Title: P4H2 (Prolyl 4-hydroxylase 2) in Arabidopsis thaliana

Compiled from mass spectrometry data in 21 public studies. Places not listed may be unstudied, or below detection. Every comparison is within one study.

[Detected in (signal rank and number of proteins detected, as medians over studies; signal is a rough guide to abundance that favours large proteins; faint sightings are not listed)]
• seedling — #1200 of 5400 (6 studies, 780 to 4300)
• leaf trichomes — #600 of 940 (1 study)
• root — #2000 of 5700 (4 studies, 1400 to 3400)
• leaf epidermis — #1800 of 3700 (1 study)
• leaf epidermis (Arabidopsis thaliana with Fusarium graminearum) — #1800 of 3600 (1 study)
• whole plant — #2500 of 4600 (4 studies, 2200 to 2800)
• cell suspension culture — #2800 of 4800 (1 study)

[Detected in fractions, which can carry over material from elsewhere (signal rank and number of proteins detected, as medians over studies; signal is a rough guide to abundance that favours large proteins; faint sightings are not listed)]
• root, plasma membrane — #920 of 4800 (1 study)

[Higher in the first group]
• seedlings of Arabidopsis thaliana Col-0; 150 mM NaCl for 2 days vs untreated, in Col-0: 1.8× (n=3)
• whole Arabidopsis thaliana plants; var1-1 mutant vs wild type, under cold stress at 12 °C: 3.9× (n=3)
• Arabidopsis thaliana Col-0 plants; carbon starvation vs control with carbon: 1.9× (n=4)
• Arabidopsis thaliana Col-0 plants; nitrogen starvation vs control with nitrogen: 1.9× (n=4)
• Arabidopsis thaliana plants; carbon starvation vs control with carbon, in atg5 knockout: 1.5× (n=4)
• Arabidopsis thaliana plants; nitrogen starvation vs control with nitrogen, in atg5 knockout: 2.6× (n=4); this study has 2 more such comparisons

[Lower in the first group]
• seeds of Arabidopsis thaliana accession Cvi-0; imbibed (48 h) vs after-ripened seeds, monosomal fraction: 2.3× (n=3)
• seeds of Arabidopsis thaliana accession Cvi-0 vs seeds of Arabidopsis thaliana accession Col-0; Cvi-0 vs Col-0, imbibed seeds, monosomal fraction: 5.5× (n=3)
• seeds of Arabidopsis thaliana accession Cvi-0 vs seeds of Arabidopsis thaliana accession Col-0; Cvi-0 vs Col-0, imbibed seeds, polysomal fraction: 7.4× (n=3)
• whole seedlings of Arabidopsis thaliana Col-0 grown 3 days in the dark; 48 h white light vs 0 h (etiolated): 2.3× (n=3)
• whole seedlings of Arabidopsis thaliana Col-0 grown 3 days in the dark; 72 h white light vs 0 h (etiolated): 1.5× (n=3)
• whole seedlings of Arabidopsis thaliana Col-0 grown 3 days in the dark; 96 h white light vs 0 h (etiolated): 1.7× (n=3)